gamma-Caprolactone

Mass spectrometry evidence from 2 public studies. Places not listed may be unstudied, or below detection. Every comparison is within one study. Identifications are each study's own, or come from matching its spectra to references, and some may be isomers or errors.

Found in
- colorectal cancer cells (Homo sapiens); 1 study
- blood serum (Mus musculus with Anaerostipes sp.); 1 study
- blood serum (Mus musculus with Citrobacter portucalensis); 1 study